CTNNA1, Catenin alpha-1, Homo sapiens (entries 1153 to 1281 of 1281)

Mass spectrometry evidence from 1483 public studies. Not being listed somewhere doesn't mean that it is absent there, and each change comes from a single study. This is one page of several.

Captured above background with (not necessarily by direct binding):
• anti-FLAG pull-downs from human HEK293T cells expressing dCas9 and a CXCR4-targeting gRNA; MCP-VP16x2-BEL1 pull-down vs unfused MCP pull-down: 2.8x (n=4); this study has 2 more such comparisons
• streptavidin pull-downs from human HEK293 T-REx cells expressing BirA*-FLAG fusions, induced with tetracycline and treated with biotin; EPHA2-BirA*-FLAG BioID vs YFP-BirA*-FLAG control: 13x (n=3)
• streptavidin pull-downs from human Hep3B hepatocellular carcinoma cells expressing doxycycline-induced BirA-tagged proteins; BirA-alpha-catenin pull-down vs BirA empty vector: quantified only in BirA-CTNNA1 (n=4)
• streptavidin pull-downs from human HLF hepatocellular carcinoma cells expressing doxycycline-induced BirA-tagged proteins; BirA-alpha-catenin pull-down vs BirA empty vector: quantified only in BirA-CTNNA1 (n=3)
• anti-GFP pull-downs from lentivirally transduced human umbilical vein endothelial cells (HUVECs); wild-type VE-cadherin-GFP pull-down vs GFP alone: 38x (n=3)
• human L3.6pl pancreatic cancer cells; 3D spheroids (tumor-initiating cell enriched) vs 2D culture: 1.4x (n=2)
• anti-HA pull-downs from human MCF-10A cells; HA-PEAK3 pull-down vs empty vector pull-down, both with EGF for 5 min: 2.5x (n=3)
• XO44 probe pull-downs from human MV4-11 cells; 1 µM XO44 probe vs no probe (DMSO only): quantified only in Probe only (n=2)
• anti-V5 pull-downs from human OVCAR5 ovarian cancer cells; V5-CT45 pull-down vs V5 alone: 8.7x (n=3)
• streptavidin pull-downs from patient-derived glioblastoma culture U3047MG; endocytosed biotinylated capture vs control capture, hypoxia: quantified only in Endocytosed hypoxia (n=3)
• NeutrAvidin pull-downs from polarized human T84 cell monolayers on transwell inserts; basolateral biotinylated pull-down vs non-biotinylated background: 120x (n=4)

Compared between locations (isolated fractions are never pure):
• Homo sapiens; primary adipocytes vs stromal vascular fraction: 2.3x lower (n=7)
• guanidine-HCl extracts of thoracic aortic aneurysm tissue from patients; anion exchange early peak vs protein extract: 3.1x higher (n=3)
• guanidine-HCl extracts of thoracic aortic aneurysm tissue from patients; anion exchange late peak vs early peak: 2.4x lower (n=3)
• Homo sapiens ascites; EV-rich SEC fraction vs bulk protein SEC fraction: 19x higher (n=12)
• archival FFPE triple-negative breast cancer tissue, laser-microdissected cellular neighborhoods; immune-enriched vs tumor-enriched cellular neighborhood: 3.6x lower (n=4)
• Homo sapiens cardiac progenitor cells extracellular vesicles; P1 subpopulation vs unfractionated bulk sEVs: 2.2x higher (n=4)
• Homo sapiens cardiac progenitor cells extracellular vesicles; P3 subpopulation vs unfractionated bulk sEVs: 1.6x lower (n=4)
• small extracellular vesicles from human cardiac progenitor cell cultures, SEC-separated; P1 vs P2 subpopulation: 2.7x higher (n=4)
• cortical brain tissue of healthy adult humans; isolated cerebral vessels vs bulk cortical tissue: 7.4x higher (n=4)
• FACS-sorted cells from human cerebral organoids carrying a DCX-YFP reporter; DCX-YFP high vs DCX-YFP negative cells, time point 1: 4.5x lower (n=3)
• microdissected layers of human developing neocortex; cortical plate vs ventricular zone: 5.9x lower (n=4, technical repeats)
• Homo sapiens cultured cells; nucleus vs cytoplasm in mock-infected cells: 4.8x higher (n=4)
• Homo sapiens; cultured fibroblasts vs cultured keratinocytes: 4.5x lower (n=5)
• conditioned medium of human DiFi colorectal cancer cells; supermeres vs extracellular vesicle pellet, 2D culture: 3.9x higher (n=3)
• Homo sapiens; embryonic stem cells vs foreskin fibroblasts: 1.7x higher (n=3)
• laser-capture microdissected formalin-fixed lung tissue from humans; fibroblastic foci vs IPF alveoli: 1.5x lower (n=12)
• Homo sapiens HBMEC/ciB cells; plasma membrane vs crude membrane in HBMEC/ciB cells: 1.9x higher (n=3)
• Homo sapiens hCMEC/D3 cells; plasma membrane vs crude membrane in hCMEC/D3 cells: 1.9x higher (n=3)
• Homo sapiens; immortalized HCMEC/D3 cells vs primary HBMVEC: 2.3x lower (n=3)
• Homo sapiens; HCT116 vs HCT15 cells, both with BSA vehicle: 4x higher (n=6)
• Homo sapiens HEK293 cells; plasma membrane vs whole cell lysate: 15x higher (n=3)
• Homo sapiens HEK293F cells; nuclear fraction vs cytoplasmic fraction: 3.4x higher (n=4)
• Homo sapiens; hepatic stellate cells vs hepatocytes: 1.8x lower (n=3)
• Homo sapiens; HepG2 cells vs PH5CH hepatocytes: 2.8x lower (n=3)
• Homo sapiens; HT-29 cells vs iPSCs: 1.7x higher (n=3)
• Homo sapiens; hiPS cells vs HEK293 cells, both carrying inducible KRAB-dCas9: 7.8x higher (n=3)
• Homo sapiens iPSC-derived cortical neurons; neurites vs somata, wild-type ZNF804A: 1.5x higher (n=5)
• extracellular vesicles from conditioned medium of human Jurkat cells; 30,000 g pellet vs 10,000 g pellet: 1.5x higher (n=3)
• extracellular vesicles from conditioned medium of human Jurkat cells; 100,000 g pellet vs 10,000 g pellet: 2.2x higher (n=3)
• Homo sapiens; KURAMOCHI vs OVSAHO cells: 1.6x higher (n=6)
• human heart tissue biopsies from patients undergoing mitral valve surgery; left atrium vs left ventricle: 2.2x lower (n=3)
• sorted cells of the IDH1-mutant astrocytoma-derived line LGG275 after growth factor withdrawal; CD44-negative GLAST-negative oligodendrocyte-like cells vs CD44-positive GLAST-positive astrocyte-like cells: 1.8x lower (n=3)
• Homo sapiens; liver sinusoidal endothelial cells vs hepatocytes: 2.1x lower (n=3)
• Homo sapiens; MCF-7 vs HEK293 cells: 2.2x higher (n=3)
• Homo sapiens extracellular vesicles; MDA-MB-231 exosomes vs MCF7 exosomes: 6.8x lower (n=4)
• extracellular vesicles from human MDA-MB-231 breast cancer cells; MoVes vs small EVs: 1.9x higher (n=3)
• Homo sapiens extracellular vesicles; MDA-MB-453 exosomes vs MCF7 exosomes: 3.6x lower (n=4)
• human neural stem cells; nucleus vs cytosol: 1.7x higher (n=4)
• Homo sapiens; hSYN1::dTomato+ neurons vs SOX2::EGFP+ progenitors at day 40: 3x lower (n=3)
• Homo sapiens; hSYN1::dTomato+ neurons vs SOX2::EGFP+ progenitors at day 60: 3.5x lower (n=3)
• Homo sapiens; hSYN1::dTomato+ neurons vs SOX2::EGFP+ progenitors at day 90: 2.5x lower (n=3)
• Homo sapiens; hSYN1::dTomato+ neurons vs SOX2::EGFP+ progenitors at day 120: 1.9x lower (n=3)
• Homo sapiens; islets vs exocrine tissue, non-pregnant: 1.7x lower (n=6)
• Homo sapiens; PC3 vs 22RV1 cells, both vehicle controls in full medium: 26x lower (n=2)
• Homo sapiens; RKO cells vs iPSCs: 2.6x lower (n=3)
• human SW480 colorectal cancer cells; small extracellular vesicles vs cell lysate: 7.3x higher (n=3)
• human SW480 colorectal cancer cells; large extracellular vesicles vs cell lysate: 7x higher (n=3)
• human SW480 colorectal cancer cells; small membrane-bound remnants vs cell lysate: 2.7x higher (n=3)
• human SW620 colorectal cancer cells; small extracellular vesicles vs cell lysate: 14x higher (n=3)
• human SW620 colorectal cancer cells; large extracellular vesicles vs cell lysate: 12x higher (n=3)
• human SW620 colorectal cancer cells; small membrane-bound remnants vs cell lysate: 3.4x higher (n=3)
• Homo sapiens trophectoderm stem cells; extracellular vesicles vs whole cell lysate: 9.8x higher (n=6)

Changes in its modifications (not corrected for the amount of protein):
• K178 acetylation (P35221): human HAP1 cells; HDAC3 knockout with catalytically inactive HDAC3 vs wild type: 1.5x higher (n=3)
• K186 acetylation (P35221): human HAP1 cells; HDAC3 knockout with catalytically inactive HDAC3 vs wild type: 1.6x higher (n=3)
• K193 acetylation (P35221): human HAP1 cells; HDAC3 knockout with catalytically inactive HDAC3 vs wild type: 2.5x higher (n=3)
• K842 acetylation (P35221): human HAP1 cells; HDAC3 knockout with catalytically inactive HDAC3 vs wild type: 1.3x higher (n=3)
• S118 phosphorylation (P35221): human cardiac myocytes (HCM) in culture; 10% serum (10 min) vs untreated: 5.3x lower (n=4)
• S295 phosphorylation (P35221): human RPE-1 retinal pigment epithelial cells; DYRK1A(WT)-SFB overexpression vs parental: 1.3x higher (n=4)
• S295 phosphorylation (P35221): human RPE-1 retinal pigment epithelial cells; kinase-dead DYRK1A(K188R)-SFB vs wild-type DYRK1A-SFB overexpression: 1.6x lower (n=4)
• S297 phosphorylation (P35221): human RPE-1 retinal pigment epithelial cells; kinase-dead DYRK1A(K188R)-SFB vs wild-type DYRK1A-SFB overexpression: 1.4x lower (n=4)
• S453 phosphorylation (P35221): human BT-474 cells; 10% serum (10 min) vs untreated: 4.3x lower (n=4)
• S641 phosphorylation (P35221): washed blood platelets from healthy adult volunteers; CRP-XL (10 µg/ml, 5 min) vs resting: 1.3x lower (n=5)
• S641 phosphorylation (P35221): human H1975 lung adenocarcinoma cells; osimertinib-resistant AZR4 vs sensitive parental, both DMSO-treated: 1.8x higher (n=3)
• S641 phosphorylation (P35221): left ventricle myocardium of adult humans; advanced heart failure vs non-failing control: 1.6x lower (n=8)
• S641 phosphorylation (P35221): human OE19 oesophageal adenocarcinoma cells; lapatinib (24 h) vs DMSO: 1.5x higher (n=3)
• S641 phosphorylation (P35221): human retinal pigment epithelial cells; okadaic acid vs untreated: 1.6x lower (n=3)
• S641 phosphorylation (P35221): human RPE-1 retinal pigment epithelial cells; DYRK1A(WT)-SFB overexpression vs parental: 1.6x higher (n=4)
• S641 phosphorylation (P35221): human RPE-1 retinal pigment epithelial cells; kinase-dead DYRK1A(K188R)-SFB vs wild-type DYRK1A-SFB overexpression: 1.8x lower (n=4)
• S641 phosphorylation (P35221): human SW837 colorectal cancer cells; MRTX1257 (72 h) vs DMSO: 2.5x lower (n=4)
• S652 phosphorylation (P35221): human 59M ovarian cancer cells; CT45 siRNA vs control siRNA, carboplatin: 4.1x higher (n=4)
• S652 phosphorylation (P35221): human liver cancer cells; PIM3 overexpression vs control: 1.9x lower (n=3)
• S652 phosphorylation (P35221): human OVCAR5 ovarian cancer cells; cisplatin for 24 h vs untreated, V5-CT45 cells: 4.5x higher (n=4)
• S652 phosphorylation (P35221): human PANC-1 pancreatic carcinoma cells; vvDD-IL2 vaccinia virus infection vs mock: 1.5x lower (n=4)
• S652 phosphorylation (P35221): differentiated human SGBS adipocytes at day 12; 2 µM rosiglitazone vs solvent control: 1.7x lower (n=4)
• S652 phosphorylation (P35221): differentiated human SGBS adipocytes at day 12 vs human SGBS preadipocytes; differentiated adipocytes (solvent) vs preadipocytes: 2.4x higher (n=4)
• S652 phosphorylation (P35221): human SW-480 colorectal adenocarcinoma cells; LB-100 (4 µM, 12 h) vs untreated: 7.2x higher (n=4)
• S655 phosphorylation (P35221): human BT-474 cells; 10% serum (10 min) vs untreated: 2.4x higher (n=4)
• S655 phosphorylation (P35221): human cardiac myocytes (HCM) in culture; 10% serum (10 min) vs untreated: 2.3x higher (n=4)
• S655 phosphorylation (P35221): human HaCaT cells; 10% serum (10 min) vs untreated: 2.1x higher (n=4)
• S655 phosphorylation (P35221): human OVCAR5 ovarian cancer cells; cisplatin for 24 h vs untreated, V5 control cells: 2.3x higher (n=4)
• S655 phosphorylation (P35221): human OVCAR5 ovarian cancer cells; cisplatin for 24 h vs untreated, V5-CT45 cells: 2.5x higher (n=4)
• S655 phosphorylation (P35221): differentiated human SGBS adipocytes at day 12; 2 µM rosiglitazone vs solvent control: 2.2x lower (n=4)
• S655 phosphorylation (P35221): differentiated human SGBS adipocytes at day 12 vs human SGBS preadipocytes; differentiated adipocytes (solvent) vs preadipocytes: 1.6x higher (n=4)
• S655 phosphorylation (P35221): human pluripotent stem cells differentiating into cerebral organoids; 4 days vs 0 min of differentiation: 2.8x higher (n=4)
• S655 phosphorylation (P35221): human pluripotent stem cells differentiating into cerebral organoids; 8 days vs 0 min of differentiation: 2.5x higher (n=4)
• S655 phosphorylation (P35221): human SW-480 colorectal adenocarcinoma cells; LB-100 (4 µM, 12 h) vs untreated: 1.6x higher (n=4)
• S668 phosphorylation (P35221): human RPE-1 retinal pigment epithelial cells; DYRK1A(WT)-SFB overexpression vs parental: 1.5x higher (n=4)
• S668 phosphorylation (P35221): human RPE-1 retinal pigment epithelial cells; kinase-dead DYRK1A(K188R)-SFB vs wild-type DYRK1A-SFB overexpression: 1.6x lower (n=4)
• S690 phosphorylation (P35221): human cardiac myocytes (HCM) in culture; 10% serum (10 min) vs untreated: 3.6x higher (n=4)
• S690 phosphorylation (P35221): human HaCaT cells; 10% serum (10 min) vs untreated: 2.8x higher (n=4)
• S690 phosphorylation (P35221): human ML-1 cells; 10% serum (10 min) vs untreated: 1.7x higher (n=4)
• S690 phosphorylation (P35221): human RPE-1 retinal pigment epithelial cells; kinase-dead DYRK1A(K188R)-SFB vs wild-type DYRK1A-SFB overexpression: 1.4x lower (n=4)
• S851 phosphorylation (P35221): human retinal pigment epithelial cells; okadaic acid vs untreated: 5x higher (n=3)
• S898 phosphorylation (P35221): human BT-474 cells; 10% serum (10 min) vs untreated: 2.2x lower (n=4)
• S898 phosphorylation (P35221): human HaCaT cells; 10% serum (10 min) vs untreated: 3.7x lower (n=4)
• T2 phosphorylation (P35221): human ML-1 cells; 10% serum (10 min) vs untreated: 2.3x lower (n=4)
• T645 phosphorylation (P35221): differentiated human SGBS adipocytes at day 12 vs human SGBS preadipocytes; differentiated adipocytes (solvent) vs preadipocytes: 8.8x higher (n=4)
• T654 phosphorylation (P35221): human 59M ovarian cancer cells; CT45 siRNA vs control siRNA, untreated: 2.1x higher (n=4)
• T654 phosphorylation (P35221): human 59M ovarian cancer cells; CT45 siRNA vs control siRNA, carboplatin: 2.3x higher (n=4)
• T654 phosphorylation (P35221): human OVCAR5 ovarian cancer cells; cisplatin for 24 h vs untreated, V5 control cells: 2.6x higher (n=4)
• T654 phosphorylation (P35221): human OVCAR5 ovarian cancer cells; cisplatin for 24 h vs untreated, V5-CT45 cells: 2.5x higher (n=4)
• T654 phosphorylation (P35221): differentiated human SGBS adipocytes at day 12; 2 µM rosiglitazone vs solvent control: 2.2x lower (n=4)
• T654 phosphorylation (P35221): differentiated human SGBS adipocytes at day 12 vs human SGBS preadipocytes; differentiated adipocytes (solvent) vs preadipocytes: 1.7x higher (n=4)
• T654 phosphorylation (P35221): human pluripotent stem cells differentiating into cerebral organoids; 4 days vs 0 min of differentiation: 2.7x higher (n=4)
• T654 phosphorylation (P35221): human pluripotent stem cells differentiating into cerebral organoids; 8 days vs 0 min of differentiation: 2x higher (n=4)
• T654 phosphorylation (P35221): human SW-480 colorectal adenocarcinoma cells; LB-100 (4 µM, 12 h) vs untreated: 2.9x higher (n=4)
• T658 phosphorylation (P35221): human 59M ovarian cancer cells; CT45 siRNA vs control siRNA, untreated: 1.5x higher (n=4)
• T658 phosphorylation (P35221): human 59M ovarian cancer cells; CT45 siRNA vs control siRNA, carboplatin: 1.8x higher (n=4)
• T658 phosphorylation (P35221): human OVCAR5 ovarian cancer cells; cisplatin for 24 h vs untreated, V5 control cells: 3.5x higher (n=4)
• T658 phosphorylation (P35221): human OVCAR5 ovarian cancer cells; cisplatin for 24 h vs untreated, V5-CT45 cells: 6.3x higher (n=4)
• T658 phosphorylation (P35221): differentiated human SGBS adipocytes at day 12; 2 µM rosiglitazone vs solvent control: 5.6x lower (n=4)
• T658 phosphorylation (P35221): human SW-480 colorectal adenocarcinoma cells; LB-100 (4 µM, 12 h) vs untreated: 3.3x higher (n=4)
• T878 phosphorylation (P35221): human PANC-1 pancreatic carcinoma cells; vvDD-IL2 vaccinia virus infection vs mock: 1.6x higher (n=4)
• Y177 phosphotyrosine (P35221): orthotopic xenograft tumours of human HPAF-II pancreatic cancer cells in NSG mice; ETC-159 (56 h) vs vehicle: 1.9x higher (n=5)
• Y237 phosphotyrosine (P35221): orthotopic xenograft tumours of human HPAF-II pancreatic cancer cells in NSG mice; ETC-159 (56 h) vs vehicle: quantified only in vehicle (n=5)
• Y619 phosphorylation (P35221): human H1975 lung adenocarcinoma cells; osimertinib-resistant AZR3 vs sensitive parental, both DMSO-treated: 1.9x higher (n=3)
• Y619 phosphorylation (P35221): human H1975 lung adenocarcinoma cells; osimertinib-resistant AZR4 vs sensitive parental, both DMSO-treated: 8.5x higher (n=3)
• Y779 phosphotyrosine (P35221): orthotopic xenograft tumours of human HPAF-II pancreatic cancer cells in NSG mice; ETC-159 (56 h) vs vehicle: quantified only in vehicle (n=5)